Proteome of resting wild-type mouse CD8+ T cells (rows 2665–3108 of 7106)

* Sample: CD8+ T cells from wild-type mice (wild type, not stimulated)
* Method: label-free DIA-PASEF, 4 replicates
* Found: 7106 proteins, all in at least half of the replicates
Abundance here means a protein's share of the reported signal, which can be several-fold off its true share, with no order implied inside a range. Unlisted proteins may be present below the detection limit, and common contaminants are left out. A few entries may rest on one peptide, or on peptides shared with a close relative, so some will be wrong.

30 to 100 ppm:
symbol,name
1700037H04Rik,RIKEN cDNA 1700037H04 gene
Aaas,Aladin
Abcd1,ATP-binding cassette sub-family D member 1
Abhd12,Lysophosphatidylserine lipase ABHD12
Abt1,Activator of basal transcription 1
Acap2,"Arf-GAP with coiled-coil, ANK repeat and PH domain-containing protein 2"
Acsl4,Long-chain-fatty-acid--CoA ligase 4
Actn3,Alpha-actinin-3
Actr10,Actin-related protein 10
Agfg2,Arf-GAP domain and FG repeat-containing protein 2
Ago1,Protein argonaute-1
Akap8l,A-kinase anchor protein 8-like
Akr1b10,"Aldo-keto reductase family 1, member B10 (aldose reductase)"
Aldh16a1,Aldehyde dehydrogenase family 16 member A1
Aldh2,"Aldehyde dehydrogenase, mitochondrial"
Alg8,"Dolichyl pyrophosphate Glc1Man9GlcNAc2 alpha-1,3-glucosyltransferase"
Alkbh5,RNA demethylase ALKBH5
Ankrd13a,Ankyrin repeat domain-containing protein 13A
Ankrd17,Ankyrin repeat domain-containing protein 17
Ap1g2,AP-1 complex subunit gamma-like 2
Apaf1,Apoptotic protease-activating factor 1
Appl1,DCC-interacting protein 13-alpha
Araf,Serine/threonine-protein kinase A-Raf
Arb2a,Cotranscriptional regulator ARB2A
Arhgef7,Rho guanine nucleotide exchange factor (GEF7)
Arid1b,AT-rich interactive domain-containing protein 1B
Arl6ip4,ADP-ribosylation factor-like protein 6-interacting protein 4
Arl8a,ADP-ribosylation factor-like protein 8A
Armt1,Damage-control phosphatase ARMT1
Arrb1,Beta-arrestin-1
As3mt,Arsenite methyltransferase
Asah1,Acid ceramidase
Ascc3,Activating signal cointegrator 1 complex subunit 3
Atad2,"ATPase family, AAA domain containing 2"
Ate1,Arginyl-tRNA--protein transferase 1
Atp13a1,Endoplasmic reticulum transmembrane helix translocase
Atp5pf,"ATP synthase peripheral stalk subunit F6, mitochondrial"
Atp6v1h,V-type proton ATPase subunit H
Auh,"Methylglutaconyl-CoA hydratase, mitochondrial"
Babam2,BRISC and BRCA1-A complex member 2
Bag5,BAG family molecular chaperone regulator 5
Bag6,Large proline-rich protein BAG6
Basp1,Brain acid soluble protein 1
Bcl10,B-cell lymphoma/leukemia 10
Bnip1,Vesicle transport protein SEC20
Brpf1,Peregrin
Btaf1,B-TFIID TATA-box binding protein associated factor 1
Btf3l4,Transcription factor BTF3 homolog 4
Bud23,18S rRNA (guanine-N(7))-methyltransferase
C2cd5,C2 domain-containing protein 5
Camk4,Calcium/calmodulin-dependent protein kinase IV
Carm1,Histone-arginine methyltransferase CARM1
Cars1,"Cysteine--tRNA ligase, cytoplasmic"
Cbx8,Chromobox protein homolog 8
Ccdc43,Coiled-coil domain-containing protein 43
Ccdc88c,Protein Daple
Ccdc9,Coiled-coil domain-containing protein 9
Ccdc93,Coiled-coil domain-containing protein 93
Cd74,H-2 class II histocompatibility antigen gamma chain
Cd82,CD82 antigen
Cdk2ap1,Cyclin-dependent kinase 2-associated protein 1
Cdk5rap3,CDK5 regulatory subunit-associated protein 3
Cenpc,Centromere protein C
Cep135,Centrosomal protein of 135 kDa
Chd1l,Chromodomain-helicase-DNA-binding protein 1-like
Chd8,Chromodomain-helicase-DNA-binding protein 8
Ciapin1,Anamorsin
Clasp2,CLIP-associating protein 2
Clic4,Chloride intracellular channel protein 4
Clptm1,Putative lipid scramblase CLPTM1
Cnot10,CCR4-NOT transcription complex subunit 10
Cnot2,CCR4-NOT transcription complex subunit 2
Commd2,COMM domain-containing protein 2
Comtd1,Catechol O-methyltransferase domain-containing protein 1
Copg2,Coatomer subunit gamma-2
Cops7a,COP9 signalosome complex subunit 7a
Cox20,"Cytochrome c oxidase assembly protein COX20, mitochondrial"
Cox6a1,"Cytochrome c oxidase subunit 6A1, mitochondrial"
Cpox,"Oxygen-dependent coproporphyrinogen-III oxidase, mitochondrial"
Crebbp,Histone lysine acetyltransferase CREBBP
Crot,Peroxisomal carnitine O-octanoyltransferase
Ctdp1,RNA polymerase II subunit A C-terminal domain phosphatase
Ctsl,Procathepsin L
Cul2,Cullin-2
Cutc,Copper homeostasis protein cutC homolog
Cxxc1,CXXC-type zinc finger protein 1
D930020B18Rik,RIKEN cDNA D930020B18 gene
Dap3,Small ribosomal subunit protein mS29
Dcaf1,DDB1- and CUL4-associated factor 1
Dcaf7,DDB1- and CUL4-associated factor 7
Dcakd,Dephospho-CoA kinase domain-containing protein
Dctn6,Dynactin subunit 6
Ddb2,DNA damage-binding protein 2
Decr1,"2,4-dienoyl-CoA reductase [(3E)-enoyl-CoA-producing], mitochondrial"
Dennd1c,DENN domain-containing protein 1C
Dhrs7,Dehydrogenase/reductase SDR family member 7
Dhx16,RNA helicase
Dhx38,RNA helicase
Dmap1,DNA methyltransferase 1-associated protein 1
Dnajb6,DnaJ homolog subfamily B member 6
Dnajc11,DnaJ homolog subfamily C member 11
Dnajc13,DnaJ heat shock protein family (Hsp40) member C13
Dok1,Docking protein 1
Dph5,Diphthine methyl ester synthase
Dph7,Diphthine methyltransferase
Dsp,Desmoplakin
Dynlt1,Dynein light chain Tctex-type 1
Ech1,"Delta(3,5)-Delta(2,4)-dienoyl-CoA isomerase, mitochondrial"
Ecpas,Proteasome adapter and scaffold protein ECM29
Eif2ak2,"Interferon-induced, double-stranded RNA-activated protein kinase"
Eif2b3,"Eukaryotic translation initiation factor 2B, subunit 3"
Eif2s3y,"Eukaryotic translation initiation factor 2 subunit 3, Y-linked"
Elmo2,Engulfment and cell motility protein 2
Emc8,ER membrane protein complex subunit 8
Engase,Cytosolic endo-beta-N-acetylglucosaminidase
Enpp4,Bis(5'-adenosyl)-triphosphatase enpp4
Ep300,Histone acetyltransferase p300
Erbin,Erbb2 interacting protein
Erlin2,Erlin-2
Erp44,Endoplasmic reticulum resident protein 44
Esf1,ESF1 homolog
Exoc1,Exocyst complex component 1
Exoc2,Exocyst complex component 2
Exoc5,Exocyst complex component 5
Faf1,FAS-associated factor 1
Fam133b,Protein FAM133B
Fbxo22,F-box only protein 22
Fhod1,FH1/FH2 domain-containing protein 1
Foxo1,Forkhead box protein O1
Ganc,"Glucosidase, alpha"
Gbp3,Guanylate-binding protein 3
Gcc1,GRIP and coiled-coil domain-containing protein 1
Gfer,FAD-linked sulfhydryl oxidase ALR
Gfm1,"Elongation factor G, mitochondrial"
Gga1,ADP-ribosylation factor-binding protein GGA1
Ggh,Gamma-glutamyl hydrolase
Ggps1,Geranylgeranyl pyrophosphate synthase
Ghitm,Growth hormone-inducible transmembrane protein
Gk,Glycerol kinase
Glg1,Golgi apparatus protein 1
Gpatch11,G patch domain-containing protein 11
Gpkow,G-patch domain and KOW motifs-containing protein
Grap,GRB2-related adapter protein
Gsk3a,Glycogen synthase kinase-3 alpha
Gss,Glutathione synthetase
H2-Ab1,"H-2 class II histocompatibility antigen, A beta chain"
H2bc18,Histone H2B type 2-B
Hacd2,Very-long-chain (3R)-3-hydroxyacyl-CoA dehydratase 2
Hdac7,Histone deacetylase 7
Helb,DNA helicase B
Herc4,Probable E3 ubiquitin-protein ligase HERC4
Hgs,Hepatocyte growth factor-regulated tyrosine kinase substrate
Hibadh,"3-hydroxyisobutyrate dehydrogenase, mitochondrial"
Hikeshi,Protein Hikeshi
Hint2,Adenosine 5'-monophosphoramidase HINT2
Hltf,Helicase-like transcription factor
Hmg20a,High mobility group protein 20A
Hspbp1,Hsp70-binding protein 1
Idi1,Isopentenyl-diphosphate Delta-isomerase 1
Ifrd1,Interferon-related developmental regulator 1
Imp3,U3 small nucleolar ribonucleoprotein protein IMP3
Inpp4b,"Type II inositol 3,4-bisphosphate 4-phosphatase"
Ints1,Integrator complex subunit 1
Ints4,Integrator complex subunit 4
Ipo9,Importin-9
Isg20,Interferon-stimulated gene 20 kDa protein
Kcnab1,Voltage-gated potassium channel subunit beta-1
Kdm1a,Lysine-specific histone demethylase 1A
Kdsr,3-ketodihydrosphingosine reductase
Klc1,Kinesin light chain
Klc3,Kinesin light chain 3
Kpna1,Importin subunit alpha-5
L3mbtl3,Lethal(3)malignant brain tumor-like protein 3
Lamtor4,Ragulator complex protein LAMTOR4
Ldah,Lipid droplet-associated hydrolase
Leng8,Leukocyte receptor cluster member 8 homolog
Limk2,LIM domain kinase 2
Lims1,LIM and senescent cell antigen-like-containing domain protein 1
Lman1,Protein ERGIC-53
Lrch1,Leucine-rich repeats and calponin homology (CH) domain containing 1
Lsm7,U6 snRNA-associated Sm-like protein LSm7
Ly75,Lymphocyte antigen 75
Ly9,T-lymphocyte surface antigen Ly-9
Lyrm4,LYR motif-containing protein 4
Mad2l1bp,MAD2L1-binding protein
Malt1,Mucosa-associated lymphoid tissue lymphoma translocation protein 1 homolog
Map2k4,Dual specificity mitogen-activated protein kinase kinase 4
Map4k1,Mitogen-activated protein kinase kinase kinase kinase 1
Mcat,"Malonyl-CoA-acyl carrier protein transacylase, mitochondrial"
Mccc2,"Methylcrotonoyl-CoA carboxylase beta chain, mitochondrial"
Men1,Menin
Mepce,7SK snRNA methylphosphate capping enzyme
Mettl3,Methyltransferase like 3
Mia2,MIA SH3 domain ER export factor 2
Mier1,Mesoderm induction early response protein 1
Mitd1,MIT domain-containing protein 1
Mmgt1,ER membrane protein complex subunit 5
Mms19,MMS19 nucleotide excision repair protein homolog
Morf4l1,Mortality factor 4-like protein 1
Mphosph10,U3 small nucleolar ribonucleoprotein protein MPP10
Mrpl15,Large ribosomal subunit protein uL15m
Mrpl19,Large ribosomal subunit protein bL19m
Mrpl22,Large ribosomal subunit protein uL22m
Mrpl24,Large ribosomal subunit protein uL24m
Mrpl3,Large ribosomal subunit protein uL3m
Mrpl37,Large ribosomal subunit protein mL37
Mrpl41,Large ribosomal subunit protein mL41
Mrpl43,Mitochondrial ribosomal protein L43
Mrps11,Small ribosomal subunit protein uS11m
Mrps21,Small ribosomal subunit protein bS21m
Mrps23,Small ribosomal subunit protein mS23
Mrps28,Small ribosomal subunit protein bS1m
Mrps7,Small ribosomal subunit protein uS7m
Mtif2,"Translation initiation factor IF-2, mitochondrial"
Mtpap,"Poly(A) RNA polymerase, mitochondrial"
Mtr,Methionine synthase
Mtx1,Metaxin 1
Myd88,Myeloid differentiation primary response protein MyD88
Mydgf,Myeloid-derived growth factor
Myo1f,Myosin IF
Myo9b,Myosin IXb
Myom2,Myomesin 2
Nars2,Asparaginyl-tRNA synthetase
Nbeal2,Neurobeachin-like protein 2
Ncdn,Neurochondrin
Ncf1,Neutrophil cytosol factor 1
Ncstn,Nicastrin
Ndufa3,NADH dehydrogenase [ubiquinone] 1 alpha subcomplex subunit 3
Ndufaf2,NADH dehydrogenase [ubiquinone] 1 alpha subcomplex assembly factor 2
Ndufaf3,NADH dehydrogenase [ubiquinone] 1 alpha subcomplex assembly factor 3
Nfatc2ip,NFATC2-interacting protein
Ngly1,Peptide-N(4)-(N-acetyl-beta-glucosaminyl)asparagine amidase
Nhlrc2,NHL repeat-containing protein 2
Niban1,Protein Niban 1
Nnt,"NAD(P) transhydrogenase, mitochondrial"
Nob1,RNA-binding protein NOB1
Noc3l,Nucleolar complex protein 3 homolog
Nol6,Nucleolar protein 6
Npc1,NPC intracellular cholesterol transporter 1
Nr3c1,Glucocorticoid receptor
Nrdc,Nardilysin
Nsmce3,Non-structural maintenance of chromosomes element 3 homolog
Nudcd3,NudC domain-containing protein 3
Nufip2,FMR1-interacting protein NUFIP2
Nup58,Nucleoporin p58/p45
Nxt1,NTF2-related export protein 1
Ormdl2,ORM1-like protein 2
Otud4,OTU domain-containing protein 4
Oxa1l,Mitochondrial inner membrane protein OXA1L
Pacs1,Phosphofurin acidic cluster sorting protein 1
Pacsin2,Protein kinase C and casein kinase substrate in neurons protein 2
Pafah1b3,Platelet-activating factor acetylhydrolase IB subunit alpha1
Pank2,"Pantothenate kinase 2, mitochondrial"
Paox,Peroxisomal N(1)-acetyl-spermine/spermidine oxidase
Papola,Poly(A) polymerase alpha
Parp10,Protein mono-ADP-ribosyltransferase PARP10
Parp14,Protein mono-ADP-ribosyltransferase PARP14
Paxbp1,PAX3- and PAX7-binding protein 1
Paxx,Protein PAXX
Pcbd2,4a-hydroxytetrahydrobiopterin dehydratase
Pdcl3,Phosducin-like protein 3
Pdhx,"Pyruvate dehydrogenase protein X component, mitochondrial"
Pdp1,Pyruvate dehydrogenase phosphatase catalytic subunit 1
Pdpr,"Pyruvate dehydrogenase phosphatase regulatory subunit, mitochondrial"
Pf4,Platelet factor 4
Pfdn1,Prefoldin subunit 1
Phf3,PHD finger protein 3
Pias2,E3 SUMO-protein ligase PIAS2
Picalm,Phosphatidylinositol-binding clathrin assembly protein
Pigt,GPI-anchor transamidase component PIGT
Pik3c3,Phosphatidylinositol 3-kinase catalytic subunit type 3
Pin1,Peptidyl-prolyl cis-trans isomerase NIMA-interacting 1
Pitpnm1,Membrane-associated phosphatidylinositol transfer protein 1
Plcl2,Inactive phospholipase C-like protein 2
Plekhf2,Pleckstrin homology domain-containing family F member 2
Pold1,DNA polymerase delta catalytic subunit
Poldip2,Polymerase delta-interacting protein 2
Poll,DNA polymerase lambda
Polr1b,DNA-directed RNA polymerase I subunit RPA2
Polr1c,DNA-directed RNA polymerases I and III subunit RPAC1
Polr1e,DNA-directed RNA polymerase I subunit RPA49
Polr2i,DNA-directed RNA polymerase II subunit RPB9
Polr2k,Polymerase (RNA) II (DNA directed) polypeptide K
Ppig,Peptidyl-prolyl cis-trans isomerase G
Ppm1f,Protein phosphatase 1F
Ppp1r14b,Protein phosphatase 1 regulatory subunit 14B
Ppp2r5d,Serine/threonine-protein phosphatase 2A 56 kDa regulatory subunit
Ppt1,Palmitoyl-protein thioesterase 1
Pptc7,Protein phosphatase PTC7 homolog
Ppwd1,Peptidylprolyl isomerase domain and WD repeat-containing protein 1
Prcc,Papillary Renal Cell carcinoma (Translocation-associated)
Prcp,Lysosomal Pro-X carboxypeptidase
Prdx4,Peroxiredoxin-4
Prkcd,Protein kinase C delta type
Prkrip1,PRKR-interacting protein 1
Prorsd1,Prolyl-tRNA synthetase associated domain-containing protein 1
Prpf18,Pre-mRNA-splicing factor 18
Prpf38b,Pre-mRNA-splicing factor 38B
Ptcd2,"Pentatricopeptide repeat-containing protein 2, mitochondrial"
Ptp4a2,Protein tyrosine phosphatase type IVA 2
Pum1,Pumilio homolog 1
Pus10,tRNA pseudouridine synthase Pus10
Pus7l,Pseudouridylate synthase PUS7L
Pwp2,Periodic tryptophan protein 2 homolog
Q80X32,UPF0461 protein C5orf24 homolog
Rab6b,Ras-related protein Rab-6B
Rala,Ras-related protein Ral-A
Rapgef6,Rap guanine nucleotide exchange factor (GEF) 6
Rbck1,RanBP-type and C3HC4-type zinc finger-containing protein 1
Rbm19,Probable RNA-binding protein 19
Rbm5,RNA-binding protein 5
Rbpj,Recombining binding protein suppressor of hairless
Rcn1,Reticulocalbin-1
Rcn3,Reticulocalbin-3
Recql,ATP-dependent DNA helicase Q1
Rfc4,Replication factor C subunit 4
Rfc5,Replication factor C subunit 5
Rftn1,Raftlin
Rfx1,MHC class II regulatory factor RFX1
Rgs3,Regulator of G-protein signaling 3
Rhof,Rho-related GTP-binding protein RhoF
Rida,2-iminobutanoate/2-iminopropanoate deaminase
Ring1,E3 ubiquitin-protein ligase RING1
Riok1,Serine/threonine-protein kinase RIO1
Riox1,Ribosomal oxygenase 1
Ripk1,Receptor-interacting serine/threonine-protein kinase 1
Rnf40,E3 ubiquitin-protein ligase BRE1B
rp9,Retinitis pigmentosa 9 protein homolog
Rpa3,Replication protein A 14 kDa subunit
Rpf1,Ribosome production factor 1
Rprd2,Regulation of nuclear pre-mRNA domain-containing protein 2
Rragc,Ras-related GTP-binding protein C
Rrm1,Ribonucleoside-diphosphate reductase large subunit
Rrp1b,Ribosomal RNA processing protein 1 homolog B
Rrp36,rRNA biogenesis protein RRP36
Rsf1,Remodeling and spacing factor 1
Rsl24d1,Probable ribosome biogenesis protein RLP24
Rufy1,RUN and FYVE domain-containing protein 1
Sap130,Histone deacetylase complex subunit SAP130
Sap30bp,SAP30-binding protein
Sap30l,Histone deacetylase complex subunit SAP30L
Sbf1,Myotubularin-related protein 5
Sbno1,Sbno1 protein
Scaf11,SR-related CTD-associated factor 11
Scly,Selenocysteine lyase
Sdf2,Stromal cell-derived factor 2
Sec11c,Signal peptidase complex catalytic subunit SEC11C
Sec61g,Protein transport protein Sec61 subunit gamma
Sec63,Translocation protein SEC63 homolog
Sel1l,Protein sel-1 homolog 1
Sell,L-selectin
Serpinb6b,NK13
Sfxn2,Sideroflexin-2
Skic3,Superkiller complex protein 3
Slc12a7,Solute carrier family 12 member 7
Slc25a22,Mitochondrial glutamate carrier 1
Slx9,Ribosome biogenesis protein SLX9 homolog
Smarcd1,SWI/SNF-related matrix-associated actin-dependent regulator of chromatin subfamily D member 1
Smc6,Structural maintenance of chromosomes protein 6
Smg1,Serine/threonine-protein kinase SMG1
Smg7,Nonsense-mediated mRNA decay factor SMG7
Smyd5,Protein-lysine N-trimethyltransferase SMYD5
Snx27,Sorting nexin-27
Sorl1,Sortilin-related receptor
Sp3,Transcription factor Sp3
Sp4,Transcription factor Sp4
Spin1,Spindlin-1
Sptlc1,Serine palmitoyltransferase 1
Srek1,Splicing regulatory glutamine/lysine-rich protein 1
Steep1,STING ER exit protein
Strip1,Striatin-interacting protein 1
Strn3,Striatin-3
Stx4,Syntaxin-4
Suds3,Sin3 histone deacetylase corepressor complex component SDS3
Sugp1,SURP and G-patch domain-containing protein 1
Supv3l1,"ATP-dependent RNA helicase SUPV3L1, mitochondrial"
Taf9,Transcription initiation factor TFIID subunit 9
Taok3,Serine/threonine-protein kinase TAO3
Tbc1d17,TBC1 domain family member 17
Tbp,TATA-box-binding protein
Tbrg4,FAST kinase domain-containing protein 4
Tdrd3,Tudor domain-containing protein 3
Terf2,Telomeric repeat-binding factor 2
Thoc7,THO complex subunit 7 homolog
Timm29,Mitochondrial import inner membrane translocase subunit Tim29
Timmdc1,"Complex I assembly factor TIMMDC1, mitochondrial"
Tma16,Translation machinery-associated protein 16
Tmbim6,Bax inhibitor 1
Tmco1,Calcium load-activated calcium channel
Tmem11,"Transmembrane protein 11, mitochondrial"
Tmem209,Transmembrane protein 209
Tmem30a,Cell cycle control protein 50A
Tmx2,Thioredoxin-related transmembrane protein 2
Tnfaip8,Tumor necrosis factor alpha-induced protein 8
Tnfaip8l1,Tumor necrosis factor alpha-induced protein 8-like protein 1
Tnpo2,Transportin-2
Tox4,TOX high mobility group box family member 4
Tp53bp1,TP53-binding protein 1
Tpd52,Tumor protein D52
Trappc1,Trafficking protein particle complex subunit 1
Trappc3,Trafficking protein particle complex subunit 3
Trim25,E3 ubiquitin/ISG15 ligase TRIM25
Trim65,E3 ubiquitin-protein ligase TRIM65
Trmt1l,tRNA (guanine(27)-N(2))-dimethyltransferase
Trrap,Transformation/transcription domain-associated protein
Tsg101,Tumor susceptibility gene 101 protein
Ttc39b,Tetratricopeptide repeat protein 39B
Ttf1,Transcription termination factor 1
Txlna,Alpha-taxilin
Uap1l1,UDP-N-acetylhexosamine pyrophosphorylase-like protein 1
Ubap2,Ubiquitin-associated protein 2
Ube2g2,Ubiquitin-conjugating enzyme E2 G2
Ubfd1,Ubiquitin domain-containing protein UBFD1
Ubl4a,Ubiquitin-like protein 4A
Ubqln4,Ubiquilin-4
Ubr5,Ubiquitin protein ligase E3 component n-recognin 5
Ubxn6,UBX domain-containing protein 6
Ufl1,E3 UFM1-protein ligase 1
Uprt,Uracil phosphoribosyltransferase homolog
Urb2,URB2 ribosome biogenesis 2 homolog (S. cerevisiae)
Usp15,Ubiquitin carboxyl-terminal hydrolase 15
Usp25,Ubiquitin carboxyl-terminal hydrolase 25
Virma,Protein virilizer homolog
Vma22,Vacuolar ATPase assembly protein VMA22
Vps26a,Vacuolar protein sorting-associated protein 26A
Vps28,Vacuolar protein sorting-associated protein 28 homolog
Vps33a,Vacuolar protein sorting-associated protein 33A
Vps37b,Vacuolar protein sorting-associated protein 37B
Wapl,Wings apart-like protein homolog
Wars2,"Tryptophan--tRNA ligase, mitochondrial"
Wdr26,WD repeat domain 26
Wdr44,WD repeat-containing protein 44
Wdr70,WD repeat domain 70
Wdr74,WD repeat-containing protein 74
Wnk1,Serine/threonine-protein kinase WNK1
Xpot,Exportin-T
Yif1a,Protein YIF1A
Yme1l1,ATP-dependent zinc metalloprotease YME1L1
Ythdf3,YTH domain-containing family protein 3
Zc3h13,Zinc finger CCCH domain-containing protein 13
Zfp512b,Zinc finger protein 512B
Znf143,Zinc finger protein 143
Znf326,DBIRD complex subunit ZNF326
Znf654,Zinc finger protein 654